# Cupriavidus necator H16_B2432 (Type VI secretion system tube protein Hcp)

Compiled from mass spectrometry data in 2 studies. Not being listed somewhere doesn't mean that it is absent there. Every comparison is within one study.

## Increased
- 5% CO2 vs 0.05% CO2 [Cupriavidus necator H16 strain 2071 autotrophic cultures]: quantified only in 2071 5% CO2 (n=3)

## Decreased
- dilution rate 0.25 per h vs 0.05 per h, both fructose-limited [Cupriavidus necator H16 cells from substrate-limited chemostats]: 5.4x (n=4)
- dilution rate 0.25 per h vs 0.05 per h, both formate-limited [Cupriavidus necator H16 cells from substrate-limited chemostats]: 5.8x (n=4)